Protein abundance in human A375 melanoma cells under DMSO vehicle (1 to 522 of 5752)

A375 is a human melanoma cell line carrying the BRAF V600E mutation and is sensitive to BRAF inhibitors such as vemurafenib (PLX4032). The cells were given DMSO vehicle for 36 hours as the untreated reference for an eIF4A-inhibitor experiment, and whole-cell lysates were analysed by data-independent acquisition mass spectrometry.

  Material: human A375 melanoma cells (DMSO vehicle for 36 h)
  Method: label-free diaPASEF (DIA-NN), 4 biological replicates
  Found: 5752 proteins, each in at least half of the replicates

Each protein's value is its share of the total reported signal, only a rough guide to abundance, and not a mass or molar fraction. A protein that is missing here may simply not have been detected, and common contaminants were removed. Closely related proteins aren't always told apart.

Rank	Gene	Name	Share (ppm)
1	YWHAE	14-3-3 protein epsilon	7700
2	H4C1	Histone H4	7400
3	H1-2	Histone H1.2	6800
4	H2AC4/H2AC25	Histone H2A type 1-B/E	6200
5	H3-7	Histone H3-7	5900
6	VIM	Vimentin	5900
7	TUBA1C	Tubulin alpha-1C chain	5700
8	TRAP1	Heat shock protein 75 kDa, mitochondrial	5600
9	PFN1	Profilin-1	5500
10	H2AC21	Histone H2A type 2-B	5400
11	H2BC14	Histone H2B type 1-M	5300
12	RPS27A	Ubiquitin-ribosomal protein eS31 fusion protein	4800
13	HSP90AA1	Heat shock protein HSP 90-alpha	4700
14	HNRNPA2B1	Heterogeneous nuclear ribonucleoproteins A2/B1	4500
15	ENO1	Alpha-enolase	4500
16	PKM	Pyruvate kinase	4400
17	PPIA	Peptidyl-prolyl cis-trans isomerase A	4400
18	HNRNPA1	Heterogeneous nuclear ribonucleoprotein A1	4300
19	TUBB	Tubulin beta chain	4100
20	LDHB	L-lactate dehydrogenase B chain	4000
21	HSPA8	Heat shock cognate 71 kDa protein	3900
22	ANXA1	Annexin A1	3600
23	CFL1	Cofilin-1	3500
24	ACTB/ACTG1	Actin, cytoplasmic 1	3400
25	PRDX6	Peroxiredoxin-6	3400
26	LDHA	L-lactate dehydrogenase A chain	3300
27	GAPDH	Glyceraldehyde-3-phosphate dehydrogenase	3300
28	NPM1	Nucleophosmin	3300
29	HSP90B1	Endoplasmin	3200
30	RPS16	Small ribosomal subunit protein uS9	3200
31	RPS3	Small ribosomal subunit protein uS3	3200
32	HSP90AB1	Heat shock protein HSP 90-beta	3100
33	C1QBP	Complement component 1 Q subcomponent-binding protein, mitochondrial	3100
34	EEF1A1	Elongation factor 1-alpha 1	2900
35	TUBB3	Tubulin beta-3 chain	2800
36	HNRNPK	Heterogeneous nuclear ribonucleoprotein K	2700
37	TXN	Thioredoxin	2600
38	MDH2	Malate dehydrogenase, mitochondrial	2600
39	RPLP2	Large ribosomal subunit protein P2	2600
40	RPS7	Small ribosomal subunit protein eS7	2500
41	EEF2	Elongation factor 2	2500
42	HSPA5	Endoplasmic reticulum chaperone BiP	2500
43	ACTN4	Alpha-actinin-4	2400
44	PTMA	Prothymosin alpha	2400
45	EIF4A1	Eukaryotic initiation factor 4A-I	2400
46	RPS18	Small ribosomal subunit protein uS13	2400
47	LMNA	Prelamin-A/C	2300
48	RPL14	Large ribosomal subunit protein eL14	2300
49	HSPD1	60 kDa heat shock protein, mitochondrial	2300
50	ALDOA	Fructose-bisphosphate aldolase A	2300
51	HSPA6	Heat shock 70 kDa protein 6	2300
52	TPI1	Triosephosphate isomerase	2300
53	RPSA	Small ribosomal subunit protein uS2	2300
54	H1-5	Histone H1.5	2300
55	RPL7A	Large ribosomal subunit protein eL8	2200
56	SFPQ	Splicing factor, proline- and glutamine-rich	2200
57	RPL31	Large ribosomal subunit protein eL31	2200
58	HNRNPU	Heterogeneous nuclear ribonucleoprotein U	2200
59	RPL4	Large ribosomal subunit protein uL4	2200
60	RPL23A	Large ribosomal subunit protein uL23	2100
61	TUBB4A	Tubulin beta-4A chain	2100
62	RPL27A	Large ribosomal subunit protein uL15	2100
63	NME1	Nucleoside diphosphate kinase A	2100
64	PGAM1	Phosphoglycerate mutase 1	2000
65	TKT	Transketolase	2000
66	HMGB1	High mobility group protein B1	2000
67	ANP32B	Acidic leucine-rich nuclear phosphoprotein 32 family member B	2000
68	TPM3	Tropomyosin alpha-3 chain	2000
69	TUBB6	Tubulin beta-6 chain	1900
70	HNRNPC	Heterogeneous nuclear ribonucleoproteins C1/C2	1900
71	RPL22	Large ribosomal subunit protein eL22	1900
72	ATP5F1A	ATP synthase F(1) complex subunit alpha, mitochondrial	1900
73	LGALS1	Galectin-1	1900
74	RPS8	Small ribosomal subunit protein eS8	1900
75	YBX1	Y-box-binding protein 1	1900
76	RPL18	Large ribosomal subunit protein eL18	1800
77	ATP5F1B	ATP synthase F(1) complex subunit beta, mitochondrial	1800
78	RPS20	Small ribosomal subunit protein uS10	1800
79	PGK1	Phosphoglycerate kinase 1	1800
80	GSTP1	Glutathione S-transferase P	1800
81	RPS10-NUDT3	Small ribosomal subunit protein eS10	1800
82	HSPE1	10 kDa heat shock protein, mitochondrial	1800
83	YWHAZ	14-3-3 protein zeta/delta	1800
84	RAN	GTP-binding nuclear protein Ran	1800
85	HNRNPH1	Heterogeneous nuclear ribonucleoprotein H	1700
86	MIF	Macrophage migration inhibitory factor	1700
87	RPS13	Small ribosomal subunit protein uS15	1700
88	RPS19	Small ribosomal subunit protein eS19	1700
89	DDX39B	Spliceosome RNA helicase DDX39B	1700
90	RPS4X	Small ribosomal subunit protein eS4, X isoform	1700
91	HNRNPM	Heterogeneous nuclear ribonucleoprotein M	1700
92	HNRNPD	Heterogeneous nuclear ribonucleoprotein D0	1700
93	MAGEA4	Melanoma-associated antigen 4	1600
94	MAP4	Microtubule-associated protein	1600
95	SET	Protein SET	1600
96	PRDX1	Peroxiredoxin-1	1600
97	HSPA9	Stress-70 protein, mitochondrial	1600
98	RPL30	Large ribosomal subunit protein eL30	1600
99	RPL23	Large ribosomal subunit protein uL14	1600
100	HNRNPDL	Heterogeneous nuclear ribonucleoprotein D-like	1600
101	EEF1G	Elongation factor 1-gamma	1600
102	RPL36	Large ribosomal subunit protein eL36	1500
103	RPL13	Large ribosomal subunit protein eL13	1500
104	RAB33B	Ras-related protein Rab-33B	1500
105	RPS28	Small ribosomal subunit protein eS28	1500
106	RPS6	Small ribosomal subunit protein eS6	1500
107	RPS14	Small ribosomal subunit protein uS11	1500
108	RPL29	Large ribosomal subunit protein eL29	1500
109	STIP1	Stress-induced-phosphoprotein 1	1500
110	RPL11	Large ribosomal subunit protein uL5	1500
111	TAGLN2	Transgelin-2	1500
112	RACK1	Small ribosomal subunit protein RACK1	1500
113	MSH2	DNA mismatch repair protein Msh2	1500
114	ARHGDIA	Rho GDP-dissociation inhibitor 1	1500
115	CCT8	T-complex protein 1 subunit theta	1500
116	RPLP0	Large ribosomal subunit protein uL10	1500
117	FUS	RNA-binding protein FUS	1400
118	NCL	Nucleolin	1400
119	RPL12	Large ribosomal subunit protein uL11	1400
120	ARF4	ADP-ribosylation factor 4	1400
121	YWHAQ	14-3-3 protein theta	1400
122	EXTL2	Exostosin-like 2	1400
123	PCBP1	Poly(rC)-binding protein 1	1400
124	RPL9	Large ribosomal subunit protein uL6	1400
125	PARK7	Parkinson disease protein 7	1400
126	MSN	Moesin	1400
127	RPS25	Small ribosomal subunit protein eS25	1300
128	CLTC	Clathrin heavy chain 1	1300
129	PHB1	Prohibitin 1	1300
130	YBX3	Y-box-binding protein 3	1300
131	RPL3	Large ribosomal subunit protein uL3	1300
132	VDAC3	Non-selective voltage-gated ion channel VDAC3	1300
133	SNRPB	Small nuclear ribonucleoprotein-associated proteins B and B'	1300
134	RPS2	Small ribosomal subunit protein uS5	1300
135	RPL10	Ribosomal protein L10	1300
136	SERBP1	SERPINE1 mRNA-binding protein 1	1300
137	ANXA2	Annexin A2	1300
138	RPS9	Small ribosomal subunit protein uS4	1300
139	PHB2	Prohibitin-2	1300
140	PPIB	Peptidyl-prolyl cis-trans isomerase B	1300
141	RPL13A	Large ribosomal subunit protein uL13	1300
142	NAP1L1	Nucleosome assembly protein 1 like 1	1300
143	HNRNPAB	Heterogeneous nuclear ribonucleoprotein A/B	1300
144	RPL6	Large ribosomal subunit protein eL6	1200
145	DDX17	Probable ATP-dependent RNA helicase DDX17	1200
146	AHNAK	Neuroblast differentiation-associated protein AHNAK	1200
147	TUFM	Elongation factor Tu, mitochondrial	1200
148	RPL35	Large ribosomal subunit protein uL29	1200
149	YWHAG	14-3-3 protein gamma	1200
150	CLIC1	Chloride intracellular channel protein 1	1200
151	VCP	Transitional endoplasmic reticulum ATPase	1200
152	UBA1	Ubiquitin-like modifier-activating enzyme 1	1200
153	EEF1B2	Elongation factor 1-beta	1200
154	SLC25A5	ADP/ATP translocase 2	1100
155	RPS21	Small ribosomal subunit protein eS21	1100
156	TRIM28	Transcription intermediary factor 1-beta	1100
157	NACA	Nascent polypeptide-associated complex subunit alpha, muscle-specific form	1100
158	SLC25A6	ADP/ATP translocase 3	1100
159	RPL27	Large ribosomal subunit protein eL27	1100
160	ANXA5	Annexin A5	1100
161	TUBB4B	Tubulin beta-4B chain	1100
162	SUMO3	Small ubiquitin-related modifier 3	1100
163	RPS24	Small ribosomal subunit protein eS24	1100
164	MATR3	Matrin-3	1100
165	CCT2	T-complex protein 1 subunit beta	1100
166	CALR	Calreticulin	1100
167	RPS27	Small ribosomal subunit protein eS27	1100
168	RPL5	Large ribosomal subunit protein uL18	1100
169	RPL24	Large ribosomal subunit protein eL24	1100
170	UBE2N	Ubiquitin-conjugating enzyme E2 N	1100
171	GPI	Glucose-6-phosphate isomerase	1100
172	CANX	Calnexin	1100
173	EIF5A	Eukaryotic translation initiation factor 5A-1	1100
174	MDH1	Malate dehydrogenase, cytoplasmic	1100
175	PHGDH	D-3-phosphoglycerate dehydrogenase	1100
176	HMGA1	High mobility group protein HMG-I/HMG-Y	1100
177	PRKCSH	Glucosidase 2 subunit beta	1100
178	RPS12	Small ribosomal subunit protein eS12	1100
179	PYGB	Glycogen phosphorylase, brain form	1100
180	DTYMK	Thymidylate kinase	1100
181	HNRNPR	Heterogeneous nuclear ribonucleoprotein R	1000
182	DHX9	ATP-dependent RNA helicase A	1000
183	EIF6	Eukaryotic translation initiation factor 6	1000
184	SNRPD3	Small nuclear ribonucleoprotein Sm D3	1000
185	ILF3	Interleukin enhancer-binding factor 3	1000
186	RPL32	Large ribosomal subunit protein eL32	1000
187	SLC3A2	Amino acid transporter heavy chain SLC3A2	1000
188	YWHAB	14-3-3 protein beta/alpha	1000
189	SRP14	Signal recognition particle 14 kDa protein	1000
190	ABRAXAS2	BRISC complex subunit Abraxas 2	1000
191	RPS17	Small ribosomal subunit protein eS17	1000
192	SOD1	Superoxide dismutase [Cu-Zn]	1000
193	SH3BGRL3	SH3 domain-binding glutamic acid-rich-like protein 3	990
194	HSPA1A/HSPA1B	Heat shock 70 kDa protein 1A	980
195	PCBP2	Poly(rC)-binding protein 2	980
196	RAB13	Ras-related protein Rab-13	980
197	PDIA3	Protein disulfide-isomerase A3	980
198	PAICS	Bifunctional phosphoribosylaminoimidazole carboxylase/phosphoribosylaminoimidazole succinocarboxamide synthetase	970
199	GSN	Gelsolin	970
200	NDUFAB1	Acyl carrier protein, mitochondrial	960
201	PDIA6	Protein disulfide-isomerase A6	960
202	RPL7	Large ribosomal subunit protein uL30	940
203	RPL10A	Large ribosomal subunit protein uL1	940
204	FSCN1	Fascin	940
205	RPL17	Large ribosomal subunit protein uL22	940
206	PA2G4	Proliferation-associated protein 2G4	930
207	RBMX	RNA-binding motif protein, X chromosome	930
208	S100A4	Protein S100-A4	930
209	SRSF1	Serine/arginine-rich splicing factor 1	930
210	ALDOC	Fructose-bisphosphate aldolase C	930
211	FAU	Ubiquitin-like FUBI-ribosomal protein eS30 fusion protein	930
212	RPL8	Large ribosomal subunit protein uL2	920
213	MYL6	Myosin light polypeptide 6	910
214	CBX3	Chromobox protein homolog 3	910
215	PEBP1	Phosphatidylethanolamine-binding protein 1	900
216	SYNCRIP	Heterogeneous nuclear ribonucleoprotein Q	890
217	GDI2	Rab GDP dissociation inhibitor beta	890
218	RUVBL1	RuvB-like 1	890
219	P4HB	Protein disulfide-isomerase	890
220	ATP2A2	Sarcoplasmic/endoplasmic reticulum calcium ATPase 2	890
221	RPS3A	Small ribosomal subunit protein eS1	890
222	PABPC4	Polyadenylate-binding protein 4	880
223	CCT4	T-complex protein 1 subunit delta	870
224	STMN1	Stathmin	870
225	XRCC6	X-ray repair cross-complementing protein 6	870
226	RPS23	Small ribosomal subunit protein uS12	860
227	PTBP1	Polypyrimidine tract-binding protein 1	860
228	PRDX2	Peroxiredoxin-2	860
229	RTN4	Reticulon-4	860
230	XRCC5	X-ray repair cross-complementing protein 5	850
231	KPNB1	Importin subunit beta-1	840
232	S100A10	Protein S100-A10	840
233	SRSF7	Serine/arginine-rich splicing factor 7	840
234	RAB1B	Ras-related protein Rab-1B	840
235	SLC25A4	ADP/ATP translocase 1	830
236	SLC25A3	Solute carrier family 25 member 3	810
237	SSBP1	Single-stranded DNA-binding protein, mitochondrial	800
238	SUB1	Activated RNA polymerase II transcriptional coactivator p15	800
239	NME2P1	Putative nucleoside diphosphate kinase	800
240	NONO	Non-POU domain-containing octamer-binding protein	790
241	CAPZA1	F-actin-capping protein subunit alpha-1	780
242	RPL19	Large ribosomal subunit protein eL19	780
243	HSPA1L	Heat shock 70 kDa protein 1-like	780
244	PRDX5	Peroxiredoxin-5, mitochondrial	780
245	PAFAH1B2	Platelet-activating factor acetylhydrolase IB subunit alpha2	770
246	EEF1D	Elongation factor 1-delta	770
247	CCT7	T-complex protein 1 subunit eta	770
248	TARS1	Threonine--tRNA ligase 1, cytoplasmic	770
249	ALDH18A1	Delta-1-pyrroline-5-carboxylate synthase	770
250	PSME3	Proteasome activator complex subunit 3	760
251	PRDX3	Thioredoxin-dependent peroxide reductase, mitochondrial	750
252	LRRC59	Leucine-rich repeat-containing protein 59	750
253	RPL15	Large ribosomal subunit protein eL15	750
254	RPL18A	Large ribosomal subunit protein eL20	740
255	HSPH1	Heat shock protein 105 kDa	740
256	HCFC1	Host cell factor 1	740
257	EIF4H	Eukaryotic translation initiation factor 4H	740
258	CCT3	T-complex protein 1 subunit gamma	740
259	ETFA	Electron transfer flavoprotein subunit alpha, mitochondrial	740
260	PDXDC1	Pyridoxal-dependent decarboxylase domain-containing protein 1	740
261	CCT5	T-complex protein 1 subunit epsilon	730
262	CS	Citrate synthase, mitochondrial	730
263	ARF3	ADP-ribosylation factor 3	720
264	KHSRP	Far upstream element-binding protein 2	720
265	ETF1	Eukaryotic peptide chain release factor subunit 1	720
266	SNRPE	Small nuclear ribonucleoprotein E	710
267	FKBP1A	Peptidyl-prolyl cis-trans isomerase FKBP1A	710
268	PRMT1	Protein arginine N-methyltransferase 1	710
269	FLNA	Filamin-A	710
270	TOP1	DNA topoisomerase 1	710
271	MT-CO2	Cytochrome c oxidase subunit 2	700
272	PABPC1	Polyadenylate-binding protein	700
273	ATIC	Bifunctional purine biosynthesis protein ATIC	700
274	CAPZB	F-actin-capping protein subunit beta	700
275	STOML2	Stomatin-like protein 2, mitochondrial	690
276	RPS5	Small ribosomal subunit protein uS7	690
277	SNRPGP15/SNRPG	Putative small nuclear ribonucleoprotein G-like protein 15	680
278	ILF2	Interleukin enhancer-binding factor 2	680
279	KATNAL2	Katanin p60 ATPase-containing subunit A-like 2	680
280	HSPB1	Heat shock protein beta-1	680
281	TCP1	T-complex protein 1 subunit alpha	680
282	AHCY	Adenosylhomocysteinase	680
283	HSPA4	Heat shock 70 kDa protein 4	680
284	PSMA1	Proteasome subunit alpha type-1	670
285	RPA1	Replication protein A 70 kDa DNA-binding subunit	670
286	DDX3X	ATP-dependent RNA helicase DDX3X	670
287	DUT	Deoxyuridine 5'-triphosphate nucleotidohydrolase, mitochondrial	670
288	IMPDH	Inosine-5'-monophosphate dehydrogenase	670
289	TMPO	Lamina-associated polypeptide 2, isoform alpha	660
290	HMGB2	High mobility group protein B2	660
291	RBBP7	Histone-binding protein RBBP7	660
292	DHX15	ATP-dependent RNA helicase DHX15	660
293	TPT1	Translationally-controlled tumor protein	660
294	HNRNPA3	Heterogeneous nuclear ribonucleoprotein A3	650
295	VDAC1	Non-selective voltage-gated ion channel VDAC1	650
296	FBL	rRNA 2'-O-methyltransferase fibrillarin	650
297	RPS15A	Small ribosomal subunit protein uS8	650
298	RAB5C	Ras-related protein Rab-5C	650
299	CAP1	Adenylyl cyclase-associated protein 1	650
300	TPM4	Tropomyosin alpha-4 chain	640
301	FASN	Fatty acid synthase	640
302	UBE2V2	Ubiquitin-conjugating enzyme E2 variant 2	640
303	RPS11	Small ribosomal subunit protein uS17	630
304	PSMB2	Proteasome subunit beta type-2	630
305	HNRNPL	Heterogeneous nuclear ribonucleoprotein L	630
306	DSTN	Destrin	630
307	RAB10	Ras-related protein Rab-10	630
308	PPP1CB	Serine/threonine-protein phosphatase PP1-beta catalytic subunit	630
309	PSAP	Prosaposin	630
310	EIF4B	Eukaryotic translation initiation factor 4B	620
311	CAPZA2	F-actin-capping protein subunit alpha-2	620
312	TUBA1A	Tubulin alpha-1A chain	620
313	HDGF	Hepatoma-derived growth factor	620
314	IMMT	MICOS complex subunit MIC60	620
315	PSMA6	Proteasome subunit alpha type-6	620
316	CACYBP	Calcyclin-binding protein	620
317	ALYREF	Aly/REF export factor	610
318	LMNB1	Lamin-B1	610
319	SNRPD1	Small nuclear ribonucleoprotein Sm D1	610
320	SLC7A5	Large neutral amino acids transporter small subunit 1	610
321	BANF1	Barrier-to-autointegration factor	610
322	DDX21	Nucleolar RNA helicase 2	610
323	RBM8A	RNA-binding protein 8A	610
324	CCT6A	T-complex protein 1 subunit zeta	610
325	ATOX1	Copper transport protein ATOX1	600
326	RUVBL2	RuvB-like 2	600
327	RAB7A	Ras-related protein Rab-7a	600
328	TBCA	Tubulin-specific chaperone A	600
329	NOP58	Nucleolar protein 58	600
330	SRP9	Signal recognition particle 9 kDa protein	600
331	MAT2A	S-adenosylmethionine synthase isoform type-2	600
332	CDC37	Hsp90 co-chaperone Cdc37	600
333	ACOT7	Cytosolic acyl coenzyme A thioester hydrolase	590
334	PPM1G	Protein phosphatase 1G	590
335	HNRNPA0	Heterogeneous nuclear ribonucleoprotein A0	590
336	SF1	Splicing factor 1	590
337	DDX5	Probable ATP-dependent RNA helicase DDX5	590
338	MKI67	Proliferation marker protein Ki-67	580
339	ST13	Hsc70-interacting protein	580
340	CSE1L	Exportin-2	580
341	SNU13	NHP2-like protein 1	580
342	PSMA7	Proteasome subunit alpha type-7	580
343	GANAB	Neutral alpha-glucosidase AB	580
344	PRKDC	DNA-dependent protein kinase catalytic subunit	580
345	VAC14	Protein VAC14 homolog	570
346	NQO1	NAD(P)H dehydrogenase [quinone] 1	570
347	PTGES3	Prostaglandin E synthase 3	570
348	FH	Fumarate hydratase, mitochondrial	570
349	DDOST	Dolichyl-diphosphooligosaccharide--protein glycosyltransferase 48 kDa subunit	570
350	GTF2I	General transcription factor II-I	570
351	EIF2S1	Eukaryotic translation initiation factor 2 subunit 1	560
352	H2BC26	Histone H2B type 3-B	560
353	ACSL3	Fatty acid CoA ligase Acsl3	560
354	DDT	D-dopachrome decarboxylase	550
355	DDX39A	ATP-dependent RNA helicase DDX39A	550
356	MTAP	S-methyl-5'-thioadenosine phosphorylase	550
357	ASNS	Asparagine synthetase [glutamine-hydrolyzing]	550
358	RARS1	Arginine--tRNA ligase, cytoplasmic	550
359	DHX37	Probable ATP-dependent RNA helicase DHX37	550
360	FUBP1	Far upstream element-binding protein 1	550
361	HNRNPF	Heterogeneous nuclear ribonucleoprotein F	550
362	DHX30	ATP-dependent RNA helicase DHX30	540
363	CD63	CD63 antigen	540
364	CD44	CD44 antigen	540
365	VDAC2	Non-selective voltage-gated ion channel VDAC2	540
366	SERPINH1	Serpin H1	540
367	SF3B1	Splicing factor 3B subunit 1	530
368	EWSR1	RNA-binding protein EWS	530
369	HPCAL1	Hippocalcin-like protein 1	530
370	H2AZ2	Histone H2A.V	530
371	GNAS	Guanine nucleotide-binding protein G(s) subunit alpha	520
372	RCC1	Regulator of chromosome condensation	520
373	PARP1	Poly [ADP-ribose] polymerase 1	520
374	PTBP2	Polypyrimidine tract-binding protein 2	520
375	G3BP1	Ras GTPase-activating protein-binding protein 1	520
376	IPO5	Importin-5	520
377	HLA-DRA	HLA class II histocompatibility antigen, DR alpha chain	510
378	DDX1	ATP-dependent RNA helicase DDX1	510
379	ESD	S-formylglutathione hydrolase	510
380	CNPY2	Protein canopy homolog 2	510
381	CTNNA1	Catenin alpha-1	510
382	MYBBP1A	Myb-binding protein 1A	510
383	EIF4A3	Eukaryotic initiation factor 4A-III	510
384	PLOD3	Multifunctional procollagen lysine hydroxylase and glycosyltransferase LH3	510
385	PDIA4	Protein disulfide-isomerase A4	500
386	TARDBP	TAR DNA-binding protein 43	500
387	AARS1	Alanine--tRNA ligase, cytoplasmic	500
388	PSMC3	26S proteasome regulatory subunit 6A	500
389	MANF	Mesencephalic astrocyte-derived neurotrophic factor	500
390	FKBP10	Peptidyl-prolyl cis-trans isomerase FKBP10	500
391	RANBP1	Ran-specific GTPase-activating protein	490
392	ATP5F1D	ATP synthase F(1) complex subunit delta, mitochondrial	490
393	RSL1D1	Ribosomal L1 domain-containing protein 1	490
394	APRT	Adenine phosphoribosyltransferase	490
395	EIF3C	Eukaryotic translation initiation factor 3 subunit C	490
396	RPN2	Dolichyl-diphosphooligosaccharide--protein glycosyltransferase subunit 2	490
397	ATP1A1	Sodium/potassium-transporting ATPase subunit alpha-1	490
398	RPS15	Small ribosomal subunit protein uS19	490
399	ANP32A	Acidic leucine-rich nuclear phosphoprotein 32 family member A	490
400	SHMT2	Serine hydroxymethyltransferase, mitochondrial	490
401	GARS1	Glycine--tRNA ligase	490
402	MAGOH/MAGOHB	Protein mago nashi homolog	490
403	EIF3A	Eukaryotic translation initiation factor 3 subunit A	480
404	AKR1B1	Aldo-keto reductase family 1 member B1	480
405	SNRNP70	U1 small nuclear ribonucleoprotein 70 kDa	480
406	ETFB	Electron transfer flavoprotein subunit beta	480
407	FKBP4	Peptidyl-prolyl cis-trans isomerase FKBP4	480
408	EIF1AX	Eukaryotic translation initiation factor 1A, X-chromosomal	480
409	WARS1	Tryptophan--tRNA ligase, cytoplasmic	480
410	RCC2	Protein RCC2	480
411	CAND1	Cullin-associated NEDD8-dissociated protein 1	470
412	ATP5F1C	ATP synthase F(1) complex subunit gamma, mitochondrial	470
413	NOP2	28S rRNA (cytosine(4447)-C(5))-methyltransferase	470
414	RPL26	Large ribosomal subunit protein uL24	470
415	PDHA1	Pyruvate dehydrogenase E1 component subunit alpha, somatic form, mitochondrial	460
416	S100A13	Protein S100-A13	460
417	PSAT1	Phosphoserine aminotransferase	460
418	HDAC1	Histone deacetylase 1	460
419	TRA2B	Transformer-2 protein homolog beta	460
420	HYOU1	Hypoxia up-regulated protein 1	460
421	KHDRBS1	KH domain-containing, RNA-binding, signal transduction-associated protein 1	460
422	MPDU1	Mannose-P-dolichol utilization defect 1 protein	460
423	HNRNPH3	Heterogeneous nuclear ribonucleoprotein H3	460
424	TPD52L2	Tumor protein D54	450
425	TXNDC17	Thioredoxin domain-containing protein 17	450
426	SUPT16H	FACT complex subunit SPT16	450
427	USP14	Ubiquitin carboxyl-terminal hydrolase 14	450
428	FTSJ3	pre-rRNA 2'-O-ribose RNA methyltransferase FTSJ3	450
429	YARS1	Tyrosine--tRNA ligase, cytoplasmic	450
430	ACTN1	Alpha-actinin-1	450
431	HINT1	Adenosine 5'-monophosphoramidase HINT1	450
432	ATP5MF-PTCD1	Pentatricopeptide repeat-containing protein 1, mitochondrial	450
433	PSME1	Proteasome activator complex subunit 1	450
434	PPP2CB	Serine/threonine-protein phosphatase 2A catalytic subunit beta isoform	440
435	CAPRIN1	Caprin-1	440
436	CMPK1	UMP-CMP kinase	440
437	PSMB3	Proteasome subunit beta type-3	440
438	SLC1A5	Neutral amino acid transporter B(0)	440
439	KARS1	Lysine--tRNA ligase	440
440	DEK	Protein DEK	440
441	UBE2V1	Ubiquitin-conjugating enzyme E2 variant 1	440
442	PSMD11	26S proteasome non-ATPase regulatory subunit 11	440
443	PSMD3	26S proteasome non-ATPase regulatory subunit 3	440
444	U2AF2	Splicing factor U2AF 65 kDa subunit	440
445	ELAVL1	ELAV-like protein 1	430
446	GOT2	Aspartate aminotransferase, mitochondrial	430
447	NUDC	Nuclear migration protein nudC	430
448	CALU	Calumenin	430
449	TMED10	Transmembrane emp24 domain-containing protein 10	430
450	SF3B2	Splicing factor 3B subunit 2	430
451	PDAP1	28 kDa heat- and acid-stable phosphoprotein	430
452	TXNDC5	Thioredoxin domain-containing protein 5	420
453	GSTO1	Glutathione S-transferase omega-1	420
454	SNRPF	Small nuclear ribonucleoprotein F	420
455	MARS1	Methionine--tRNA ligase, cytoplasmic	420
456	ATP1B3	Sodium/potassium-transporting ATPase subunit beta-3	420
457	PSME2	Proteasome activator complex subunit 2	420
458	SAR1A	Small COPII coat GTPase SAR1A	420
459	GTPBP4	GTP-binding protein 4	420
460	NME2	Nucleoside diphosphate kinase B	420
461	LASP1	LIM and SH3 domain protein 1	420
462	MYH9	Myosin-9	420
463	SMS	Spermine synthase	410
464	RAB11B	Ras-related protein Rab-11B	410
465	HSP90AB4P	Putative heat shock protein HSP 90-beta 4	410
466	TMEM109	Voltage-gated monoatomic cation channel TMEM109	410
467	ALDH1A3	Retinaldehyde dehydrogenase 3	410
468	WDR41	WD repeat-containing protein 41	410
469	NANS	N-acetylneuraminate-9-phosphate synthase	410
470	PSMB1	Proteasome subunit beta type-1	410
471	IGF2BP2	Insulin-like growth factor 2 mRNA-binding protein 2	410
472	MTHFD1	C-1-tetrahydrofolate synthase, cytoplasmic	410
473	EHD4	EH domain-containing protein 4	410
474	SMARCA5	SWI/SNF-related matrix-associated actin-dependent regulator of chromatin subfamily A member 5	400
475	NSMCE3	Non-structural maintenance of chromosomes element 3 homolog	400
476	COX4I1	Cytochrome c oxidase subunit 4 isoform 1, mitochondrial	400
477	ERP29	Endoplasmic reticulum resident protein 29	400
478	EIF2S2	Eukaryotic translation initiation factor 2 subunit 2	400
479	CHD4	Chromodomain-helicase-DNA-binding protein 4	400
480	WDR46	WD repeat-containing protein 46	400
481	SRSF2	Serine/arginine-rich splicing factor 2	400
482	BUB3	Mitotic checkpoint protein BUB3	400
483	PDCD6	Programmed cell death protein 6	400
484	DYNLL1	Dynein light chain 1, cytoplasmic	400
485	FABP5	Fatty acid-binding protein 5	390
486	NARS1	Asparagine--tRNA ligase, cytoplasmic	390
487	LRPPRC	Leucine-rich PPR motif-containing protein, mitochondrial	390
488	SND1	Staphylococcal nuclease domain-containing protein 1	390
489	ATP5PO	ATP synthase peripheral stalk subunit OSCP, mitochondrial	390
490	PTMS	Parathymosin	390
491	ERH	Enhancer of rudimentary homolog	390
492	PFN2	Profilin-2	390
493	ATP5MK	ATP synthase F(0) complex subunit k, mitochondrial	390
494	EPRS1	Bifunctional glutamate/proline--tRNA ligase	390
495	IL13RA2	Interleukin-13 receptor subunit alpha-2	380
496	SPATS2L	SPATS2-like protein	380
497	EIF3B	Eukaryotic translation initiation factor 3 subunit B	380
498	BLMH	Bleomycin hydrolase	380
499	COTL1	Coactosin-like protein	380
500	OAT	Ornithine aminotransferase, mitochondrial	380
501	GLO1	Lactoylglutathione lyase	380
502	UCHL5	Ubiquitin carboxyl-terminal hydrolase isozyme L5	380
503	HSD17B10	3-hydroxyacyl-CoA dehydrogenase type-2	380
504	GET3	ATPase GET3	380
505	RAD50	DNA repair protein RAD50	380
506	EFHD2	EF-hand domain-containing protein D2	380
507	CLIC4	Chloride intracellular channel protein 4	380
508	PLEC	Plectin	380
509	RHOT2	Mitochondrial Rho GTPase 2	380
510	AIP	AH receptor-interacting protein	380
511	PGD	6-phosphogluconate dehydrogenase, decarboxylating	370
512	GART	Trifunctional purine biosynthetic protein adenosine-3	370
513	COPA	Coatomer subunit alpha	370
514	STRAP	Serine-threonine kinase receptor-associated protein	370
515	EIF1	Eukaryotic translation initiation factor 1	370
516	PFDN2	Prefoldin subunit 2	370
517	TFRC	Transferrin receptor protein 1	370
518	GEMIN5	Gem-associated protein 5	370
519	ACLY	ATP-citrate synthase	370
520	WDR1	WD repeat-containing protein 1	370
521	RNPEP	Aminopeptidase B	370
522	VAT1	Synaptic vesicle membrane protein VAT-1 homolog	360

Histones, vimentin, tubulins, 14-3-3 epsilon and glycolytic enzymes such as enolase, pyruvate kinase, GAPDH and both lactate dehydrogenase chains lead the list, as expected for proliferating cultured cells. Neuronal-type tubulin beta-3 is prominent, which fits the neural-crest origin of melanocytes.